Title: Proteome of Faecalicatena sp. DSM22707 grown anaerobically on glucose (1 to 424 of 1273)

Faecalicatena sp. DSM22707 is a strictly anaerobic bacterium of the family Lachnospiraceae that can also ferment the plant sulfosugar sulfoquinovose. Here pure cultures were grown on glucose in a freshwater medium with a little yeast extract and harvested at the end of exponential growth. The whole-cell proteome was then measured by label-free mass spectrometry. Proteins were identified against the sequences of a closely related Faecalicatena reference genome.

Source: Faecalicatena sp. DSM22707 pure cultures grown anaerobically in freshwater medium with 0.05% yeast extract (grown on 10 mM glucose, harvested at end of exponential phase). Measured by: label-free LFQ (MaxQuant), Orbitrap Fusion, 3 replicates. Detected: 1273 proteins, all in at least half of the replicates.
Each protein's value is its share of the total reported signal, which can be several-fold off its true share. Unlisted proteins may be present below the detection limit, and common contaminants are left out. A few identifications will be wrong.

symbol,protein,share (%),detected_in
SAMN05216529_108158,Ribose transport system substrate-binding protein,5,3/3
tuf,Elongation factor Tu,1.9,3/3
SAMN05216529_10146,Glyceraldehyde-3-phosphate dehydrogenase,1.8,3/3
SAMN05216529_108110,DNA-binding protein HU-beta,1.5,3/3
SAMN05216529_103190,"Cold shock protein (Beta-ribbon, CspA family)",1.3,3/3
thiC,Phosphomethylpyrimidine synthase,1.3,3/3
SAMN05216529_102384,Pyruvate:ferredoxin oxidoreductase,1.1,3/3
SAMN05216529_108157,"NAD(P)-dependent dehydrogenase, short-chain alcohol dehydrogenase family",1.1,3/3
SAMN05216529_10687,Succinate-semialdehyde dehydrogenase,1.1,3/3
SAMN05216529_101285,phosphoenolpyruvate carboxykinase (ATP),1,3/3
SAMN05216529_101443,Small subunit ribosomal protein S1,0.88,3/3
SAMN05216529_1087,Rubrerythrin,0.86,3/3
SAMN05216529_11847,"Fructose-bisphosphate aldolase, class II",0.81,3/3
SAMN05216529_102405,"Pyruvate, phosphate dikinase",0.8,3/3
SAMN05216529_10691,Vinylacetyl-CoA delta-isomerase /4-hydroxybutyryl-CoA dehydratase,0.79,3/3
atpA,V-type ATP synthase alpha chain,0.79,3/3
SAMN05216529_101314,Lipoprotein,0.79,3/3
SAMN05216529_108159,Ribose transport system ATP-binding protein,0.78,3/3
SAMN05216529_104172,Cold-shock DNA-binding protein family,0.77,3/3
ntpB_2,V-type ATP synthase beta chain,0.76,3/3
SAMN05216529_1088,Rubrerythrin,0.7,3/3
ackA,Acetate kinase,0.68,3/3
rplL,Large ribosomal subunit protein bL12,0.65,3/3
SAMN05216529_103358,"Uncharacterized conserved protein YqgV, UPF0045/DUF77 family",0.62,3/3
SAMN05216529_12535,Peptide/nickel transport system substrate-binding protein,0.59,3/3
SAMN05216529_101311,Polar amino acid transport system substrate-binding protein,0.59,3/3
groES,Co-chaperonin GroES,0.58,3/3
SAMN05216529_106161,"Monosaccharide ABC transporter substrate-binding protein, CUT2 family",0.56,3/3
tpiA,Triosephosphate isomerase,0.54,3/3
rpsE,Small ribosomal subunit protein uS5,0.51,3/3
SAMN05216529_10690,4-hydroxybutyrate dehydrogenase,0.51,3/3
SAMN05216529_108162,2-desacetyl-2-hydroxyethyl bacteriochlorophyllide A dehydrogenase,0.5,3/3
hbpA,Hemin-binding lipoprotein,0.48,3/3
SAMN05216529_11010,Ribose 5-phosphate isomerase B,0.47,3/3
rpsM,Small ribosomal subunit protein uS13,0.46,3/3
pheS,Phenylalanine--tRNA ligase alpha subunit,0.45,3/3
spoVG,Putative septation protein SpoVG,0.44,3/3
SAMN05216529_108160,"Monosaccharide ABC transporter membrane protein, CUT2 family",0.43,2/3
SAMN05216529_1113,"Uncharacterized protein, MTH1187 family",0.43,3/3
rpsH,Small ribosomal subunit protein uS8,0.43,3/3
rpsI,Small ribosomal subunit protein uS9,0.42,3/3
rpsG,Small ribosomal subunit protein uS7,0.42,3/3
SAMN05216529_101141,Stage IV sporulation protein A,0.4,3/3
SAMN05216529_12813,Meso-diaminopimelate D-dehydrogenase,0.39,3/3
thiM,Hydroxyethylthiazole kinase,0.38,3/3
rplE,Large ribosomal subunit protein uL5,0.38,3/3
dapA,4-hydroxy-tetrahydrodipicolinate synthase,0.38,3/3
SAMN05216529_12315,catalase,0.37,3/3
SAMN05216529_10469,Branched-chain amino acid transport system substrate-binding protein,0.36,3/3
SAMN05216529_101574,"Alcohol dehydrogenase, class IV",0.36,3/3
groEL,Chaperonin GroEL,0.36,3/3
der,GTPase Der,0.35,3/3
SAMN05216529_105191,Glutathione peroxidase,0.34,3/3
SAMN05216529_101363,NAD(P)-dependent iron-only hydrogenase diaphorase component flavoprotein,0.34,3/3
SAMN05216529_101165,NifU homolog involved in Fe-S cluster formation,0.33,3/3
SAMN05216529_101364,NAD(P)-dependent iron-only hydrogenase catalytic subunit,0.32,3/3
rpsP,Small ribosomal subunit protein bS16,0.32,3/3
SAMN05216529_101360,NAD(P)-dependent iron-only hydrogenase diaphorase component iron-sulfur protein,0.31,3/3
SAMN05216529_10955,Alanine dehydrogenase,0.3,3/3
thiE,Thiamine-phosphate synthase,0.3,3/3
rpsS,Small ribosomal subunit protein uS19,0.3,3/3
SAMN05216529_1025,Ferritin,0.3,3/3
rplB,Large ribosomal subunit protein uL2,0.3,3/3
rplC,Large ribosomal subunit protein uL3,0.3,3/3
SAMN05216529_103160,"Oxaloacetate decarboxylase, alpha subunit",0.3,3/3
rpsJ,Small ribosomal subunit protein uS10,0.3,3/3
SAMN05216529_101166,GGGtGRT protein,0.3,3/3
rplD,Large ribosomal subunit protein uL4,0.29,3/3
eno,Enolase,0.29,3/3
rplW,Large ribosomal subunit protein uL23,0.29,3/3
SAMN05216529_101614,Desulfoferrodoxin,0.29,3/3
SAMN05216529_11744,"Phosphotransferase system, HPr",0.28,3/3
SAMN05216529_11616,Molybdate transport system substrate-binding protein,0.28,3/3
rplF,Large ribosomal subunit protein uL6,0.28,3/3
SAMN05216529_11028,Xaa-Pro dipeptidase,0.28,3/3
pgk,Phosphoglycerate kinase,0.27,3/3
rpsO,Small ribosomal subunit protein uS15,0.27,3/3
rpsU,Small ribosomal subunit protein bS21,0.27,3/3
SAMN05216529_106124,BMC domain-containing protein,0.27,3/3
rpsL,Small ribosomal subunit protein uS12,0.27,3/3
proS,Proline--tRNA ligase,0.27,3/3
rplX,Large ribosomal subunit protein uL24,0.26,3/3
tig,Trigger factor,0.26,3/3
SAMN05216529_10949,"Amino acid ABC transporter substrate-binding protein, PAAT family",0.26,3/3
SAMN05216529_107128,D-proline reductase (Dithiol) PrdA,0.26,3/3
rplJ,Large ribosomal subunit protein uL10,0.26,3/3
rpmC,Large ribosomal subunit protein uL29,0.26,3/3
rpsC,Small ribosomal subunit protein uS3,0.26,3/3
SAMN05216529_10210,Methyl-accepting chemotaxis sensory transducer with Cache sensor,0.26,3/3
SAMN05216529_11181,Gluconate 5-dehydrogenase,0.25,3/3
SAMN05216529_10429,Polya polymerase,0.25,3/3
SAMN05216529_10693,Acyl-CoA dehydrogenase,0.25,3/3
rpsB,Small ribosomal subunit protein uS2,0.24,3/3
SAMN05216529_101573,Ferredoxin--NADP+ reductase,0.24,3/3
SAMN05216529_107130,D-proline reductase (Dithiol) PrdB,0.24,3/3
rplA,Large ribosomal subunit protein uL1,0.24,3/3
alaS,Alanine--tRNA ligase,0.24,3/3
SAMN05216529_1166,Knotted carbamoyltransferase YgeW,0.24,3/3
rplO,Large ribosomal subunit protein uL15,0.24,3/3
SAMN05216529_106198,Nucleoside-binding protein,0.24,3/3
rpoA,DNA-directed RNA polymerase subunit alpha,0.24,3/3
SAMN05216529_103301,Translation elongation factor 2 (EF-2/EF-G),0.23,3/3
SAMN05216529_102260,Thioredoxin,0.23,3/3
fusA,Elongation factor G,0.23,3/3
ERS852491_02356,ATPase,0.23,3/3
SAMN05216529_11022,Glucose-1-phosphate adenylyltransferase,0.23,3/3
rplM,Large ribosomal subunit protein uL13,0.23,3/3
SAMN05216529_105128,Diguanylate cyclase (GGDEF) domain-containing protein,0.23,3/3
SAMN05216529_10694,Electron transfer flavoprotein small subunit,0.23,3/3
rpmA,Large ribosomal subunit protein bL27,0.23,3/3
rnfC,Ion-translocating oxidoreductase complex subunit C,0.22,3/3
SAMN05216529_11048,Sugar (Pentulose or hexulose) kinase,0.22,3/3
ftsZ,Cell division protein FtsZ,0.22,3/3
ERS852491_00802,GGGtGRT protein,0.22,3/3
purC,Phosphoribosylaminoimidazole-succinocarboxamide synthase,0.22,3/3
SAMN05216529_101400,Stage 0 sporulation protein A homolog,0.22,3/3
SAMN05216529_101572,Glutamate synthase (NADPH/NADH) small chain,0.22,3/3
SAMN05216529_103183,"Regulator of protease activity HflC, stomatin/prohibitin superfamily",0.22,3/3
SAMN05216529_1167,Putative selenium metabolism hydrolase,0.22,3/3
clpP,ATP-dependent Clp protease proteolytic subunit,0.22,3/3
prdA,D-proline reductase proprotein prdA,0.22,3/3
porA,Pyruvate:ferredoxin oxidoreductase,0.21,3/3
frr,Ribosome-recycling factor,0.21,3/3
rplN,Large ribosomal subunit protein uL14,0.21,3/3
SAMN05216529_106122,BMC domain-containing protein,0.21,3/3
rplS,Large ribosomal subunit protein bL19,0.21,3/3
SAMN05216529_104135,phosphoenolpyruvate--glycerone phosphotransferase,0.2,3/3
rpmD,Large ribosomal subunit protein uL30,0.2,3/3
SAMN05216529_103162,Biotin-requiring enzyme,0.2,3/3
dnaK,Chaperone protein DnaK,0.2,3/3
SAMN05216529_12620,Single-strand binding protein family protein,0.2,3/3
SAMN05216529_101567,L-glutamate gamma-semialdehyde dehydrogenase,0.19,3/3
SAMN05216529_101377,Methyl-accepting chemotaxis sensory transducer with Cache sensor,0.19,3/3
adk,Adenylate kinase,0.19,3/3
tsf,Elongation factor Ts,0.19,3/3
glyA,Serine hydroxymethyltransferase,0.19,3/3
SAMN05216529_11453,DUF4366 domain-containing protein,0.19,3/3
ypfD_2,30S ribosomal protein S1 homolog,0.19,3/3
topA,DNA topoisomerase 1,0.19,3/3
SAMN05216529_10595,V/A-type H+-transporting ATPase subunit C,0.18,3/3
rpsF,Small ribosomal subunit protein bS6,0.18,3/3
rplK,Large ribosomal subunit protein uL11,0.18,3/3
SAMN05216529_103221,Small subunit ribosomal protein S1,0.18,3/3
SAMN05216529_101105,Phosphate acetyltransferase,0.18,3/3
rpoC,DNA-directed RNA polymerase subunit beta',0.18,3/3
SAMN05216529_101543,Gluconate 5-dehydrogenase,0.18,3/3
SAMN05216529_10688,Succinyl-CoA:acetate CoA-transferase,0.18,3/3
hpf,Ribosome hibernation promoting factor,0.18,3/3
rpmI,Large ribosomal subunit protein bL35,0.17,3/3
pfkA,ATP-dependent 6-phosphofructokinase,0.17,3/3
rplR,Large ribosomal subunit protein uL18,0.17,3/3
pfp,Pyrophosphate--fructose 6-phosphate 1-phosphotransferase,0.17,3/3
rplQ,Large ribosomal subunit protein bL17,0.17,3/3
infB,Translation initiation factor IF-2,0.17,3/3
SAMN05216529_101280,Aspartate-semialdehyde dehydrogenase,0.17,3/3
rpsD,Small ribosomal subunit protein uS4,0.17,3/3
pnp,Polyribonucleotide nucleotidyltransferase,0.17,3/3
SAMN05216529_10692,4-hydroxybutyrate CoA-transferase,0.16,3/3
glgC,Glucose-1-phosphate adenylyltransferase,0.16,3/3
SAMN05216529_104189,Uncharacterized membrane protein,0.16,3/3
SAMN05216529_10695,Electron transfer flavoprotein alpha subunit apoprotein,0.16,3/3
rnjA,Ribonuclease J,0.16,3/3
SAMN05216529_102358,Zinc-ribbon domain-containing protein,0.16,3/3
SAMN05216529_102361,Hemerythrin,0.16,3/3
SAMN05216529_106107,Fumarate hydratase subunit alpha,0.16,3/3
SAMN05216529_101588,Isocitrate dehydrogenase [NADP],0.16,3/3
ERS852491_01429,Probable ABC transporter-binding protein DR_1438,0.16,3/3
SAMN05216529_103103,Uncharacterized protein,0.15,3/3
pgi,Glucose-6-phosphate isomerase,0.15,3/3
SAMN05216529_10218,O-acetylhomoserine sulfhydrylase,0.15,3/3
ccpA_7,Catabolite control protein,0.15,3/3
rplU,Large ribosomal subunit protein bL21,0.15,3/3
SAMN05216529_11539,Vinylacetyl-CoA delta-isomerase /4-hydroxybutyryl-CoA dehydratase,0.15,3/3
acpP,Acyl carrier protein,0.15,3/3
ERS852491_03408,Uncharacterized protein predicted to be involved in DNA repair,0.15,3/3
dapA_3,4-hydroxy-tetrahydrodipicolinate synthase,0.15,3/3
SAMN05216529_1184,Triosephosphate isomerase,0.14,3/3
SAMN05216529_101464,"Small, acid-soluble spore protein, alpha/beta type",0.14,3/3
SAMN05216529_108136,D-tagatose 3-epimerase,0.14,3/3
SAMN05216529_11815,Ribose 5-phosphate isomerase B,0.14,3/3
SAMN05216529_10833,Histidine triad (HIT) family protein,0.14,3/3
SAMN05216529_106152,L-iditol 2-dehydrogenase,0.14,3/3
SAMN05216529_104153,"Monosaccharide ABC transporter substrate-binding protein, CUT2 family",0.14,3/3
SAMN05216529_103356,"ABC-type nitrate/sulfonate/bicarbonate transport system, substrate-binding protein",0.14,3/3
SAMN05216529_10598,V/A-type H+-transporting ATPase subunit I,0.14,3/3
SAMN05216529_103164,"Acetyl-CoA carboxylase, carboxyltransferase component",0.14,3/3
kbl,2-amino-3-ketobutyrate coenzyme A ligase,0.13,3/3
ntpC,V-type sodium pump subunit C,0.13,3/3
SAMN05216529_103283,Coat F domain-containing protein,0.13,3/3
SAMN05216529_10594,V/A-type H+-transporting ATPase subunit F,0.13,3/3
ilvC,Ketol-acid reductoisomerase (NADP(+)),0.13,3/3
rpsR,Small ribosomal subunit protein bS18,0.13,3/3
SAMN05216529_11911,IMP cyclohydrolase-like protein,0.13,3/3
rpoB,DNA-directed RNA polymerase subunit beta,0.13,3/3
SAMN05216529_103295,Thymidine kinase,0.13,3/3
fusA_2,Vegetative protein 19,0.13,3/3
codY,Global transcriptional regulator CodY,0.13,3/3
khpA,RNA-binding protein KhpA,0.13,3/3
SAMN05216529_107232,Ala-tRNA(Pro) deacylase,0.12,3/3
SAMN05216529_106117,L-fuculose-phosphate aldolase,0.12,3/3
rpsK,Small ribosomal subunit protein uS11,0.12,3/3
SAMN05216529_103305,Proline racemase,0.12,3/3
fucI,L-fucose isomerase,0.12,3/3
SAMN05216529_11828,Catabolite repression HPr-like protein/phosphocarrier protein,0.12,3/3
SAMN05216529_108165,Xylulokinase,0.12,3/3
tal,Probable transaldolase,0.12,3/3
SAMN05216529_106149,"Tagatose 1,6-diphosphate aldolase GatY/KbaY",0.12,3/3
rplI,Large ribosomal subunit protein bL9,0.12,3/3
khpB,RNA-binding protein KhpB,0.12,3/3
rnj,Ribonuclease J,0.12,3/3
yehU_19,histidine kinase,0.12,2/3
SAMN05216529_102299,"Benzoyl-CoA reductase/2-hydroxyglutaryl-CoA dehydratase subunit, BcrC/BadD/HgdB",0.11,3/3
rpsQ,Small ribosomal subunit protein uS17,0.11,3/3
SAMN05216529_10858,citrate synthase (unknown stereospecificity),0.11,3/3
SAMN05216529_103370,Flavorubredoxin,0.11,3/3
ilvD,Dihydroxy-acid dehydratase,0.11,3/3
SAMN05216529_103193,"Uncharacterized conserved protein, contains tandem ACT domains",0.11,3/3
efp,Elongation factor P,0.11,3/3
rpmF,Large ribosomal subunit protein bL32,0.11,3/3
iscS,Cysteine desulfurase IscS,0.11,3/3
SAMN05216529_11611,dihydrouracil dehydrogenase (NAD(+)),0.11,3/3
SAMN05216529_101362,NAD(P)-dependent iron-only hydrogenase iron-sulfur protein,0.11,3/3
SAMN05216529_103189,Phosphocarrier protein,0.11,3/3
SAMN05216529_10323,"EDD domain protein, DegV family",0.11,3/3
SAMN05216529_104301,Transketolase,0.11,3/3
SAMN05216529_11245,Glucose-1-phosphate thymidylyltransferase,0.11,3/3
ERS852491_00510,McHr,0.11,3/3
SAMN05216529_102197,"Alanine or glycine:cation symporter, AGCS family",0.11,3/3
SAMN05216529_11610,Putative selenium metabolism protein SsnA,0.11,3/3
SAMN05216529_108109,Phosphoglucomutase,0.11,3/3
rplP,Large ribosomal subunit protein uL16,0.11,3/3
SAMN05216529_104300,Transketolase,0.11,3/3
SAMN05216529_106120,Threonine dehydrogenase,0.1,3/3
SAMN05216529_102285,"Transcriptional regulator, CdaR family",0.1,3/3
SAMN05216529_101410,Glutamate dehydrogenase,0.1,3/3
infC,Translation initiation factor IF-3,0.1,3/3
SAMN05216529_101283,Threonine synthase,0.1,3/3
SAMN05216529_11018,Uncharacterized conserved protein YaaN involved in tellurite resistance,0.099,3/3
SAMN05216529_106228,Endosialidase,0.099,3/3
SAMN05216529_11930,Peptidyl-prolyl cis-trans isomerase,0.099,3/3
SAMN05216529_103194,Indolepyruvate ferredoxin oxidoreductase beta subunit,0.099,3/3
SAMN05216529_103268,"Alcohol dehydrogenase YqhD, Fe-dependent ADH family",0.099,3/3
SAMN05216529_104297,LysM domain-containing protein,0.098,3/3
SAMN05216529_12724,Beta sliding clamp,0.097,3/3
SAMN05216529_12526,Fructokinase,0.095,3/3
purE,N5-carboxyaminoimidazole ribonucleotide mutase,0.095,3/3
pcp,Pyrrolidone-carboxylate peptidase,0.095,3/3
proC,Pyrroline-5-carboxylate reductase,0.094,3/3
rplT,Large ribosomal subunit protein bL20,0.094,3/3
glgA,Glycogen synthase,0.093,3/3
aroK,Shikimate kinase,0.093,3/3
SAMN05216529_11932,"Carbohydrate ABC transporter ATP-binding protein, CUT1 family",0.093,3/3
SAMN05216529_10217,Cysteine synthase,0.093,3/3
SAMN05216529_101387,Stage III sporulation protein AH,0.093,3/3
SAMN05216529_10596,V/A-type H+-transporting ATPase subunit E,0.092,3/3
SAMN05216529_104192,Quaternary amine transport ATP-binding protein,0.092,3/3
glmS,Glutamine--fructose-6-phosphate aminotransferase [isomerizing],0.092,3/3
SAMN05216529_12331,Formate acetyltransferase,0.092,3/3
SAMN05216529_101565,Malate dehydrogenase (Oxaloacetate-decarboxylating),0.091,3/3
glyQS,Glycine--tRNA ligase,0.091,3/3
hprK,HPr kinase/phosphorylase,0.09,3/3
SAMN05216529_103163,"Sodium pump decarboxylases, gamma subunit",0.09,3/3
upp,Uracil phosphoribosyltransferase,0.088,3/3
SAMN05216529_106159,"Monosaccharide ABC transporter ATP-binding protein, CUT2 family",0.088,3/3
SAMN05216529_10839,Uncharacterized protein,0.088,3/3
SAMN05216529_11910,Phosphoribosylaminoimidazolecarboxamide formyltransferase / IMP cyclohydrolase,0.087,3/3
SAMN05216529_102127,Heavy-metal-associated domain-containing protein,0.087,3/3
SAMN05216529_10843,Aconitate hydratase,0.087,3/3
gdhA_2,Glutamate dehydrogenase,0.086,3/3
SAMN05216529_106148,L-rhamnose mutarotase,0.085,3/3
SAMN05216529_103192,Phenylacetate-coenzyme A ligase,0.085,3/3
rpmB,Large ribosomal subunit protein bL28,0.085,3/3
SAMN05216529_103195,Indolepyruvate oxidoreductase subunit IorA,0.085,3/3
SAMN05216529_101518,Cytidylate kinase,0.085,3/3
SAMN05216529_1042,Desulfoferrodoxin,0.085,3/3
SAMN05216529_1354,Thioredoxin,0.085,3/3
SAMN05216529_11377,"Amino acid ABC transporter substrate-binding protein, PAAT family",0.084,3/3
SAMN05216529_11742,UPF0297 protein SAMN05216529_11742,0.083,3/3
SAMN05216529_12628,Homoserine dehydrogenase,0.083,3/3
SAMN05216529_11372,Cupin domain protein,0.083,3/3
proA,Gamma-glutamyl phosphate reductase,0.082,3/3
SAMN05216529_106106,Succinate dehydrogenase / fumarate reductase flavoprotein subunit,0.082,3/3
ERS852491_01128,Uncharacterized conserved protein,0.081,3/3
gpmI,"2,3-bisphosphoglycerate-independent phosphoglycerate mutase",0.081,3/3
fusA_1,Elongation factor G,0.081,3/3
SAMN05216529_108156,L-iditol 2-dehydrogenase,0.08,3/3
nusA,Transcription termination/antitermination protein NusA,0.079,3/3
SAMN05216529_103299,Trk system potassium uptake protein TrkA,0.079,3/3
fhs,Formate--tetrahydrofolate ligase,0.079,3/3
SAMN05216529_10315,"Amino acid ABC transporter substrate-binding protein, PAAT family",0.078,3/3
SAMN05216529_11370,Polyhydroxyalkanoate synthesis regulator phasin,0.078,3/3
SAMN05216529_101389,"Uncharacterized conserved protein YloU, alkaline shock protein (Asp23) family",0.078,3/3
pyrH,Uridylate kinase,0.077,3/3
rpsT,Small ribosomal subunit protein bS20,0.077,2/3
SAMN05216529_106108,Fumarate hydratase subunit beta,0.076,3/3
SAMN05216529_11244,"dTDP-glucose 4,6-dehydratase",0.075,3/3
SAMN05216529_108169,Ornithine cyclodeaminase,0.074,3/3
SAMN05216529_1145,Nickel-dependent lactate racemase,0.073,3/3
SAMN05216529_104121,"DNA-binding transcriptional regulator, MerR family",0.073,3/3
SAMN05216529_101122,Nitroreductase domain-containing protein,0.073,3/3
SAMN05216529_102416,Stage 0 sporulation protein A homolog,0.072,3/3
nusG,Transcription termination/antitermination protein NusG,0.072,3/3
SAMN05216529_10610,2-oxoglutarate ferredoxin oxidoreductase subunit alpha,0.072,3/3
SAMN05216529_107169,"Amino acid ABC transporter substrate-binding protein, PAAT family",0.072,3/3
SAMN05216529_101135,L-threonine dehydratase catabolic TdcB,0.071,3/3
serC,Phosphoserine aminotransferase,0.071,3/3
pyrF,Orotidine 5'-phosphate decarboxylase,0.071,3/3
SAMN05216529_1155,Lactoylglutathione lyase,0.07,3/3
SAMN05216529_11363,Nitrogen regulatory protein PII,0.07,3/3
SAMN05216529_104341,"Radical SAM enzyme, TIGR04100 family",0.069,3/3
ERS852491_03206,ACT domain-containing protein,0.068,3/3
SAMN05216529_103282,Uncharacterized protein,0.068,3/3
SAMN05216529_102304,Molecular chaperone HtpG,0.068,3/3
pyrE,Orotate phosphoribosyltransferase,0.068,3/3
SAMN05216529_103388,Proline iminopeptidase,0.067,3/3
spoIIAB,Anti-sigma F factor,0.066,3/3
SAMN05216529_10377,SEC-C motif-containing protein,0.066,3/3
rpsZ,Small ribosomal subunit protein uS14,0.066,3/3
metK,S-adenosylmethionine synthase,0.066,3/3
SAMN05216529_11258,Cohesin domain-containing protein,0.066,3/3
SAMN05216529_103114,Ribose transport system substrate-binding protein,0.066,3/3
SAMN05216529_107231,Carbamate kinase,0.065,3/3
groL,Chaperonin GroEL,0.065,3/3
SAMN05216529_11147,GntR family transcriptional regulator,0.065,3/3
SAMN05216529_103203,Aminotransferase,0.064,3/3
SAMN05216529_107127,Proline reductase-associated electron transfer protein PrdC,0.064,3/3
rpoZ,DNA-directed RNA polymerase subunit omega,0.063,3/3
SAMN05216529_103311,3-hydroxyisobutyrate dehydrogenase/2-hydroxy-3-oxopropionate reductase,0.063,3/3
sigA_3,RNA polymerase sigma factor SigA,0.063,3/3
SAMN05216529_1127,4-methyl-5(B-hydroxyethyl)-thiazole monophosphate biosynthesis,0.062,3/3
atpB,V-type ATP synthase beta chain,0.062,3/3
araA,L-arabinose isomerase,0.061,3/3
SAMN05216529_105227,Malonate-semialdehyde dehydrogenase (Acetylating) / methylmalonate-semialdehyde dehydrogenase,0.061,3/3
glmM,Phosphoglucosamine mutase,0.061,3/3
SAMN05216529_104220,Single-stranded DNA-binding protein,0.061,3/3
SAMN05216529_105263,CbbX protein,0.06,3/3
SAMN05216529_103222,Iron-sulfur cluster carrier protein,0.06,3/3
SAMN05216529_10155,Pyruvate kinase,0.059,3/3
rplV,Large ribosomal subunit protein uL22,0.059,3/3
purD,Phosphoribosylamine--glycine ligase,0.059,3/3
SAMN05216529_12710,Serine--tRNA ligase,0.059,3/3
SAMN05216529_103196,Phenylacetate-coenzyme A ligase,0.059,3/3
SAMN05216529_11015,HDIG domain-containing protein,0.058,3/3
ribBA,Riboflavin biosynthesis protein RibBA,0.058,3/3
SAMN05216529_10414,"Putative DeoR family transcriptional regulator, stage III sporulation protein D",0.058,3/3
SAMN05216529_101367,NADH-quinone oxidoreductase subunit E,0.058,3/3
SAMN05216529_10117,ATPase components of ABC transporters with duplicated ATPase domains,0.058,3/3
SAMN05216529_10133,Transferase hexapeptide (Six repeat-containing protein),0.057,3/3
SAMN05216529_103296,CvpA family protein,0.057,3/3
pyrC,Dihydroorotase,0.057,3/3
SAMN05216529_12630,Aspartokinase,0.057,3/3
SAMN05216529_101550,"Major membrane immunogen, membrane-anchored lipoprotein",0.057,3/3
SAMN05216529_104168,"Carbohydrate ABC transporter substrate-binding protein, CUT1 family",0.056,3/3
rnfC_1,Nitrogen fixation protein rnfC,0.056,3/3
SAMN05216529_10565,Ornithine carbamoyltransferase,0.055,3/3
purA,Adenylosuccinate synthetase,0.055,3/3
gyrA,DNA gyrase subunit A,0.055,3/3
SAMN05216529_106105,2Fe-2S iron-sulfur cluster binding domain-containing protein,0.055,3/3
map,Methionine aminopeptidase,0.055,3/3
SAMN05216529_1292,PCI domain-containing protein,0.055,3/3
SAMN05216529_11391,SMI1 / KNR4 family (SUKH-1),0.055,3/3
SAMN05216529_10494,Glycerate dehydrogenase,0.055,3/3
SAMN05216529_11954,Iron-only hydrogenase maturation protein HydG,0.055,3/3
SAMN05216529_101245,UDP-glucose 4-epimerase,0.054,3/3
SAMN05216529_12248,Glycine reductase,0.054,3/3
rny,Ribonuclease Y,0.053,3/3
SAMN05216529_108153,Threonine dehydrogenase,0.053,3/3
SAMN05216529_103306,"Solute:Na+ symporter, SSS family",0.053,3/3
SAMN05216529_10611,2-oxoglutarate ferredoxin oxidoreductase subunit beta,0.053,3/3
SAMN05216529_101580,O-acetylhomoserine sulfhydrylase,0.053,3/3
thiI,Probable tRNA sulfurtransferase,0.052,3/3
leuD,3-isopropylmalate dehydratase small subunit,0.051,3/3
SAMN05216529_101436,Dipeptide/tripeptide permease,0.051,3/3
pgcA,Phosphoglucomutase,0.051,3/3
rpe,Ribulose-phosphate 3-epimerase,0.051,3/3
SAMN05216529_104191,Osmoprotectant transport system permease protein,0.051,3/3
SAMN05216529_10774,3-oxoacyl-[acyl-carrier-protein] reductase,0.051,3/3
guaA,GMP synthase [glutamine-hydrolyzing],0.051,3/3
SAMN05216529_102287,Cell division protein FtsX,0.051,3/3
sepF,Cell division protein SepF,0.051,3/3
SAMN05216529_11955,[FeFe] hydrogenase H-cluster maturation GTPase HydF,0.051,3/3
SAMN05216529_101121,"Quercetin 2,3-dioxygenase",0.05,3/3
rex,Redox-sensing transcriptional repressor Rex,0.05,3/3
rnr,Ribonuclease R,0.05,3/3
SAMN05216529_104163,2-desacetyl-2-hydroxyethyl bacteriochlorophyllide A dehydrogenase,0.05,3/3
mgsA,Methylglyoxal synthase,0.049,3/3
SAMN05216529_101582,Probable transcriptional regulatory protein SAMN05216529_101582,0.049,3/3
greA,Transcription elongation factor GreA,0.049,3/3
purM,Phosphoribosylformylglycinamidine cyclo-ligase,0.049,3/3
SAMN05216529_11382,Adenylosuccinate lyase,0.048,3/3
clpX,ATP-dependent Clp protease ATP-binding subunit ClpX,0.048,3/3
SAMN05216529_10775,3-oxoacyl-[acyl-carrier-protein] synthase 2,0.048,3/3
SAMN05216529_104306,Nucleoid-associated protein SAMN05216529_104306,0.048,3/3
SAMN05216529_1158,DUF3298 domain-containing protein,0.047,3/3
guaB,Inosine-5'-monophosphate dehydrogenase,0.047,3/3
cysS,Cysteine--tRNA ligase,0.047,3/3
ftsH,ATP-dependent zinc metalloprotease FtsH,0.047,3/3
SAMN05216529_1012,N-acetyltransferase domain-containing protein,0.046,3/3
SAMN05216529_10789,Selenium metabolism protein YedF,0.046,3/3
SAMN05216529_103188,Phosphoenolpyruvate-protein phosphotransferase,0.045,3/3
SAMN05216529_101369,NADH-quinone oxidoreductase subunit G,0.045,3/3
SAMN05216529_10143,Nitrogen fixation protein NifU,0.045,3/3
SAMN05216529_1134,Metallo-beta-lactamase family protein,0.045,3/3
SAMN05216529_11224,Nucleotidyl transferase,0.045,3/3
SAMN05216529_104162,Dihydroxyacetone kinase DhaK subunit,0.045,3/3
rho,Transcription termination factor Rho,0.045,3/3
SAMN05216529_104256,Glyoxalase/Bleomycin resistance protein/Dioxygenase superfamily protein,0.045,3/3
SAMN05216529_10946,Copper chaperone,0.045,3/3
SAMN05216529_101238,DUF2200 domain-containing protein,0.045,3/3
SAMN05216529_10360,"ABC-type sugar transport system, substrate-binding protein, contains N-terminal xre family HTH domain",0.044,3/3
SAMN05216529_11848,Glutamine synthetase,0.044,3/3
SAMN05216529_12411,Predicted aconitase subunit 1,0.044,3/3
SAMN05216529_11284,"EDD domain protein, DegV family",0.044,3/3
infA,Translation initiation factor IF-1,0.044,3/3
SAMN05216529_106153,"D-tagatose-1,6-bisphosphate aldolase subunit GatZ/KbaZ",0.044,3/3
yqeY,Uncharacterized conserved protein,0.043,3/3
SAMN05216529_11817,"Transcriptional regulator, DeoR family",0.043,3/3
SAMN05216529_101437,Xaa-Pro aminopeptidase,0.043,3/3
folD,Bifunctional protein FolD,0.043,3/3
SAMN05216529_104136,Glycerol dehydrogenase,0.043,3/3
SAMN05216529_11462,N-acetylglucosamine-6-phosphate deacetylase,0.043,3/3
SAMN05216529_11223,Phosphocarrier protein,0.043,3/3
ribH,"6,7-dimethyl-8-ribityllumazine synthase",0.043,3/3
gyrB,DNA gyrase subunit B,0.043,3/3

Glycolytic enzymes (glyceraldehyde-3-phosphate dehydrogenase, fructose-bisphosphate aldolase, triosephosphate isomerase) rank high, along with elongation factor Tu, ribosomal proteins and the DNA-binding protein HU. Pyruvate:ferredoxin oxidoreductase, acetate kinase, 4-hydroxybutyrate dehydrogenase and vinylacetyl-CoA delta-isomerase reflect fermentative pathways that lead to acetate and butyrate. Rubrerythrins and cold-shock proteins are also among the most abundant.